## narX (Sensor protein), Pseudomonas aeruginosa

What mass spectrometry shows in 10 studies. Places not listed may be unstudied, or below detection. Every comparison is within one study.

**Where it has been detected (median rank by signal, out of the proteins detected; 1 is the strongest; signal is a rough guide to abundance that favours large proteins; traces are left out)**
cultured cells (Pseudomonas aeruginosa with Pseudomonas phage WCHPA-P1) — rank 700 of 3400 (1 study)
cultured cells — rank 1600 of 3300 (9 studies, middle half 1400 to 1700)
cultured cells (Pseudomonas aeruginosa with Pseudomonas phage phiKZ) — rank 1600 of 3300 (1 study)

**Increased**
oxaborole-resistant mutant 11 vs wild type [Pseudomonas aeruginosa cultured in LB medium to early stationary phase]: 1.6× (n=4)

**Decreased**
nutrient-replete growth vs 48 h nitrogen starvation [Pseudomonas aeruginosa UCBPP-PA14 cells in MOPS minimal medium]: 2.6× (n=4)